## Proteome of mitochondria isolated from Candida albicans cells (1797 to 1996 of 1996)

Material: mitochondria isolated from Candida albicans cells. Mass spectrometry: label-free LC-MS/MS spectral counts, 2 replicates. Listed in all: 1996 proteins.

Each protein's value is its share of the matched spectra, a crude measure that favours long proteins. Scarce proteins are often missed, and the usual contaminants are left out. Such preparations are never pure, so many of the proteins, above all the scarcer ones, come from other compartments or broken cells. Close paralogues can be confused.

1797. CAALFM_C111600WA – Svp26p: 71 ppm
1798. RPS23A – Small ribosomal subunit protein uS12: 71 ppm
1799. HOC1 – Alpha-1,6-mannosyltransferase: 71 ppm, found in 1 of 2
1800. MNN10 – Alpha-1,6-mannosyltransferase: 71 ppm, found in 1 of 2
1801. UBC9 – SUMO-conjugating enzyme UBC9: 71 ppm, found in 1 of 2
1802. CAALFM_C505200CA – Uncharacterized protein: 71 ppm, found in 1 of 2
1803. RSC9 – RFX-type winged-helix domain-containing protein: 71 ppm, found in 1 of 2
1804. PNO1 – Pre-rRNA-processing protein PNO1: 53 ppm, found in 1 of 2
1805. LIA1 – Deoxyhypusine hydroxylase: 53 ppm, found in 1 of 2
1806. RAD27 – Flap endonuclease 1: 53 ppm, found in 1 of 2
1807. PRP8 – U4/U6-U5 snRNP complex subunit: 53 ppm, found in 1 of 2
1808. CAALFM_C202820CA – Hydrolase: 53 ppm, found in 1 of 2
1809. KRS1 – Lysine--tRNA ligase: 53 ppm, found in 1 of 2
1810. MNN2 – Alpha-1,2-mannosyltransferase MNN2: 53 ppm, found in 1 of 2
1811. ISA2 – Isa2p: 53 ppm, found in 1 of 2
1812. GPX3 – Glutathione peroxidase-like peroxiredoxin GPX3: 53 ppm, found in 1 of 2
1813. CAALFM_C113330CA – Spermine synthase: 53 ppm, found in 1 of 2
1814. CAALFM_C402040WA – Polyamine oxidase: 53 ppm, found in 1 of 2
1815. GPI7 – GPI ethanolamine phosphate transferase 2: 53 ppm, found in 1 of 2
1816. RPL40B – Large ribosomal subunit protein eL40: 53 ppm, found in 1 of 2
1817. RMT2 – Arginine N-methyltransferase 2: 53 ppm, found in 1 of 2
1818. GEF2 – Gef2p: 53 ppm, found in 1 of 2
1819. TES1 – Tes1p: 53 ppm, found in 1 of 2
1820. LPE10 – Mitochondrial inner membrane magnesium transporter LPE10: 53 ppm, found in 1 of 2
1821. UBC8 – E2 ubiquitin-conjugating protein: 53 ppm, found in 1 of 2
1822. SEN1 – DNA/RNA helicase: 53 ppm, found in 1 of 2
1823. ASG1 – Activator of stress genes protein 1: 53 ppm, found in 1 of 2
1824. CAALFM_C400500WA – HECT-type E3 ubiquitin transferase: 53 ppm, found in 1 of 2
1825. CDC54 – DNA replication licensing factor MCM4: 53 ppm, found in 1 of 2
1826. CDC50 – Aminophospholipid translocase regulatory protein: 53 ppm, found in 1 of 2
1827. CRN1 – Coronin: 53 ppm, found in 1 of 2
1828. CAALFM_CR04870CA – Aldehyde dehydrogenase domain-containing protein: 53 ppm, found in 1 of 2
1829. CAALFM_C406910WA – ABC transporter domain-containing protein: 53 ppm, found in 1 of 2
1830. SEN2 – tRNA-splicing endonuclease subunit Sen2: 53 ppm, found in 1 of 2
1831. CAALFM_C104860WA – Dilute domain-containing protein: 53 ppm, found in 1 of 2
1832. CAALFM_C111010CA – Peroxin/Ferlin domain-containing protein: 53 ppm, found in 1 of 2
1833. CSI2 – Csi2p: 53 ppm, found in 1 of 2
1834. EMC9 – Emc9p: 53 ppm, found in 1 of 2
1835. CAALFM_C209610WA – Mitochondrial thiamine pyrophosphate carrier 1: 53 ppm, found in 1 of 2
1836. PPH21 – Serine/threonine-protein phosphatase: 53 ppm, found in 1 of 2
1837. HAL21 – 3'(2'),5'-bisphosphate nucleotidase 1: 53 ppm, found in 1 of 2
1838. DCR1 – ribonuclease III: 53 ppm, found in 1 of 2
1839. SGD1 – Sgd1p: 53 ppm, found in 1 of 2
1840. SEC3 – GTP-Rho binding exocyst subunit: 53 ppm, found in 1 of 2
1841. THS1 – Threonine--tRNA ligase, cytoplasmic: 53 ppm, found in 1 of 2
1842. FMP27 – Fmp27p: 53 ppm, found in 1 of 2
1843. NIP7 – 60S ribosome subunit biogenesis protein NIP7: 53 ppm, found in 1 of 2
1844. GLE2 – RNA export factor: 53 ppm, found in 1 of 2
1845. CAALFM_C701320WA – ethanolamine kinase: 53 ppm, found in 1 of 2
1846. CHS6 – Chs6p: 53 ppm, found in 1 of 2
1847. LRG1 – Lrg1p: 53 ppm, found in 1 of 2
1848. CEX1 – Cex1p: 53 ppm, found in 1 of 2
1849. CAALFM_C604110WA – Aspartate/glutamate transporter: 53 ppm
1850. HPD1 – 3-hydroxyisobutyrate dehydrogenase: 53 ppm
1851. MDN1 – Midasin: 53 ppm
1852. CAALFM_C600240CA – Vam7p: 53 ppm
1853. ACB1 – Long-chain fatty acid transporter: 53 ppm
1854. MES1 – methionine--tRNA ligase: 53 ppm
1855. CAALFM_C704240CA – F-box domain-containing protein: 53 ppm
1856. RIM15 – non-specific serine/threonine protein kinase: 53 ppm
1857. CPY1 – Carboxypeptidase: 53 ppm
1858. CAALFM_C703840WA – CCR4-NOT core subunit: 53 ppm
1859. LSM7 – Sm-like protein: 53 ppm
1860. PGM2 – phosphoglucomutase (alpha-D-glucose-1,6-bisphosphate-dependent): 53 ppm
1861. CAALFM_C503740WA – Metallo-beta-lactamase domain-containing protein: 53 ppm
1862. TPS3 – Trehalose 6-phosphate synthase/phosphatase complex subunit: 53 ppm
1863. CAALFM_C501900CA – Non-classical export protein 1: 53 ppm
1864. CDL1 – Cdl1p: 53 ppm
1865. CAALFM_C305760WA – Phosphopantothenate--cysteine ligase: 53 ppm
1866. CAALFM_C305120CA – Prefoldin subunit 3: 53 ppm
1867. CAALFM_C300730WA – PUM-HD domain-containing protein: 53 ppm
1868. CAALFM_CR08520CA – Uncharacterized protein: 53 ppm
1869. ASR3 – Asr3p: 53 ppm
1870. CAALFM_C203890WA – Uncharacterized protein: 53 ppm
1871. CAALFM_C203780CA – Phosphoprotein phosphatase: 53 ppm
1872. CAALFM_C203130WA – Protein-arginine N-methyltransferase: 53 ppm
1873. ZRT3 – Zn(2+) transporter: 53 ppm
1874. CAALFM_C201340WA – Membrane protein PTM1: 53 ppm
1875. CAALFM_C111770CA – Ketopantoate reductase C-terminal domain-containing protein: 53 ppm
1876. YBH3 – Bax inhibitor 1: 53 ppm
1877. CAALFM_C406170CA – Translation machinery-associated protein 20: 53 ppm
1878. CAALFM_CR10500CA – Serine aminopeptidase S33 domain-containing protein: 53 ppm
1879. CAALFM_C502560CA – Protein kinase domain-containing protein: 53 ppm
1880. CAALFM_C208450WA – Uncharacterized protein: 53 ppm
1881. MNT2 – Glycolipid 2-alpha-mannosyltransferase 2: 53 ppm
1882. PEX1 – Peroxisomal ATPase PEX1: 53 ppm
1883. GWT1 – GPI-anchored wall transfer protein 1: 53 ppm
1884. CAALFM_C109770WA – HIG1 domain-containing protein: 53 ppm
1885. MNN23 – Alpha-1,2-mannosyltransferase MNN23: 53 ppm
1886. RHB1 – GTPase: 53 ppm
1887. SLA1 – Actin cytoskeleton-regulatory complex protein SLA1: 53 ppm
1888. ARX1 – Probable metalloprotease ARX1: 53 ppm
1889. MED1 – Mediator of RNA polymerase II transcription subunit 1: 53 ppm
1890. COE2 – Uncharacterized protein: 53 ppm
1891. CAALFM_C502990WA – NADH dehydrogenase [ubiquinone] 1 alpha subcomplex subunit: 53 ppm
1892. ADE6 – Phosphoribosylformylglycinamidine synthase: 53 ppm
1893. SSR1 – Covalently-linked cell wall protein 14: 53 ppm
1894. BBC1 – Bbc1p: 53 ppm
1895. CAALFM_C307120WA – Protein HRI1: 53 ppm
1896. NOT3 – General negative regulator of transcription subunit 3: 53 ppm
1897. UBC15 – Ubc15p: 53 ppm
1898. CAALFM_C702930CA – Programmed cell death protein 2 C-terminal domain-containing protein: 53 ppm
1899. BRE1 – E3 ubiquitin-protein ligase BRE1: 53 ppm
1900. ISW2 – ISWI chromatin-remodeling complex ATPase ISW2: 53 ppm
1901. DED81 – asparagine--tRNA ligase: 53 ppm
1902. VAC7 – Vac7p: 53 ppm
1903. CUE1 – Coupling of ubiquitin conjugation to ER degradation protein 1: 53 ppm
1904. CAALFM_C402330CA – Uncharacterized protein: 53 ppm
1905. CAALFM_C110840CA – FAD dependent oxidoreductase domain-containing protein: 53 ppm
1906. RPT4 – Proteasome regulatory particle base subunit: 53 ppm
1907. KEX1 – Pheromone-processing carboxypeptidase KEX1: 53 ppm
1908. CAALFM_C301140WA – Thioredoxin domain-containing protein: 53 ppm
1909. MNE1 – Uncharacterized protein: 53 ppm
1910. CAALFM_C303270WA – OPA3-like protein: 53 ppm
1911. YSA1 – ADP-ribose diphosphatase: 53 ppm
1912. RPN5 – Proteasome regulatory particle lid subunit: 53 ppm
1913. CAALFM_C307030CA – RING-CH-type domain-containing protein: 53 ppm
1914. CAALFM_C100820WA – PCI domain-containing protein: 53 ppm
1915. CAALFM_C703830CA – Uncharacterized protein: 53 ppm
1916. CAALFM_CR00130CA – Aminotransferase class I/classII large domain-containing protein: 53 ppm
1917. CAALFM_CR06170WA – Uncharacterized protein: 53 ppm
1918. CAALFM_C306160CA – Ribosome biogenesis protein C3_06160C_A: 53 ppm
1919. MEX67 – mRNA export factor MEX67: 53 ppm
1920. CAALFM_C500350CA – Type I HSP40 co-chaperone: 53 ppm
1921. PTP1 – protein-tyrosine-phosphatase: 53 ppm
1922. NSA1 – Ribosome biogenesis protein NSA1: 53 ppm
1923. RIB1 – GTP cyclohydrolase II: 53 ppm
1924. CCS1 – Superoxide dismutase 1 copper chaperone: 53 ppm
1925. FPK1 – non-specific serine/threonine protein kinase: 53 ppm
1926. CAALFM_C303080WA – Uncharacterized protein: 53 ppm
1927. CAALFM_C205530CA – RanBD1 domain-containing protein: 53 ppm
1928. BNI1 – Formin BNI1: 53 ppm
1929. CAALFM_C100980WA – 50S ribosomal protein L35: 53 ppm
1930. UTP10 – U3 small nucleolar RNA-associated protein 10: 53 ppm
1931. DBP10 – ATP-dependent RNA helicase DBP10: 53 ppm
1932. CAALFM_C108730WA – Conserved oligomeric Golgi complex subunit 5: 53 ppm
1933. CAALFM_C111930WA – PH domain-containing protein: 53 ppm
1934. CAALFM_C112240CA – Alanine--tRNA ligase: 53 ppm
1935. CAALFM_C401930CA – Oxidoreductase-like domain-containing protein: 53 ppm
1936. CAALFM_C406650WA – Sorting nexin 1: 53 ppm
1937. SNF2 – SWI/SNF catalytic subunit: 53 ppm
1938. IMP1 – Mitochondrial inner membrane protease subunit: 53 ppm
1939. ROM2 – Rho family guanine nucleotide exchange factor: 53 ppm
1940. PIKALPHA – Phosphatidylinositol 4-kinase PIK1alpha: 53 ppm
1941. CAALFM_C600920WA – Mic17p: 53 ppm
1942. CAALFM_C209930WA – TUG ubiquitin-like domain-containing protein: 53 ppm
1943. TPK1 – cAMP-dependent protein kinase: 53 ppm
1944. CAALFM_C501000CA – Uncharacterized protein: 53 ppm
1945. CAALFM_C105400CA – Prokaryotic-type class I peptide chain release factors domain-containing protein: 53 ppm
1946. SWI6 – Transcriptional regulator: 53 ppm
1947. TRS33 – Trs33p: 53 ppm
1948. NCE103 – Carbonic anhydrase: 53 ppm
1949. ORM1 – Sphingolipid homeostasis protein: 53 ppm
1950. SRV2 – Adenylyl cyclase-associated protein: 53 ppm
1951. ALP1 – Alp1p: 53 ppm
1952. CAALFM_C300160CA – DUF4484 domain-containing protein: 53 ppm
1953. SHO1 – High osmolarity signaling protein SHO1: 53 ppm
1954. YPS7 – Aspartic endopeptidase: 53 ppm
1955. URA7 – CTP synthase: 53 ppm
1956. PGA45 – Predicted GPI-anchored protein 45: 53 ppm
1957. GLO3 – ADP-ribosylation factor GTPase-activating protein: 53 ppm
1958. CAALFM_C101400CA – Sphinganine kinase: 53 ppm
1959. NPR1 – non-specific serine/threonine protein kinase: 53 ppm
1960. APS3 – Clathrin-associated protein AP-3 complex component APS3: 53 ppm
1961. LPT1 – Lysophospholipid acyltransferase: 53 ppm
1962. TUB4 – Tubulin gamma chain: 53 ppm
1963. CAALFM_C402720CA – CWH43-like N-terminal domain-containing protein: 53 ppm
1964. RTK1 – non-specific serine/threonine protein kinase: 53 ppm
1965. CAALFM_C204480WA – Enoyl reductase (ER) domain-containing protein: 53 ppm
1966. CAALFM_C208830WA – Rcr2p: 53 ppm
1967. RPS10 – Small ribosomal subunit protein eS10: 53 ppm
1968. CAALFM_C200110WA – Flavin reductase like domain-containing protein: 53 ppm
1969. CAALFM_C403560WA – Clathrin/coatomer adaptor adaptin-like N-terminal domain-containing protein: 53 ppm
1970. RPN11 – Proteasome regulatory particle lid subunit: 53 ppm
1971. DAK2 – Dihydroxyacetone kinase: 53 ppm
1972. CAALFM_C114060WA – 17-beta-hydroxysteroid dehydrogenase-like protein: 53 ppm
1973. NPL3 – mRNA-binding protein: 53 ppm
1974. LPG20 – Aldo-keto reductase superfamily protein: 53 ppm
1975. CAALFM_C107440WA – VASt domain-containing protein: 53 ppm
1976. PRB1 – Prb1p: 53 ppm
1977. DYN1 – Dynein heavy chain, cytoplasmic: 53 ppm
1978. TIP41 – Tip41p: 53 ppm
1979. SNP3 – LSM complex subunit LSm2: 53 ppm
1980. FPR3 – FK506-binding protein 3: 53 ppm
1981. TIM17 – Mitochondrial import inner membrane translocase subunit TIM17: 53 ppm
1982. CAALFM_C205670CA – tRNA-splicing endonuclease subunit Sen34: 53 ppm
1983. ALG9 – Mannosyltransferase: 53 ppm
1984. CAALFM_CR09670CA – S-formylglutathione hydrolase: 53 ppm
1985. CAALFM_C600120WA – Uncharacterized protein: 53 ppm
1986. DPH2 – 2-(3-amino-3-carboxypropyl)histidine synthase subunit 2-1: 53 ppm
1987. CTM1 – Cytochrome c lysine N-methyltransferase: 53 ppm
1988. CAALFM_CR05130CA – J domain-containing protein: 53 ppm
1989. CAALFM_C700610CA – DUF155 domain-containing protein: 53 ppm
1990. GLC3 – 1,4-alpha-glucan-branching enzyme: 53 ppm
1991. POL5 – DNA-directed DNA polymerase: 53 ppm
1992. NAB3 – Nab3p: 53 ppm
1993. PUP1 – proteasome endopeptidase complex: 53 ppm
1994. CAALFM_C403130WA – GPI-anchor transamidase subunit: 53 ppm, found in 1 of 2
1995. VPS27 – Vacuolar protein sorting-associated protein 27: 53 ppm, found in 1 of 2
1996. GNT1 – Glucose N-acetyltransferase 1: 53 ppm, found in 1 of 2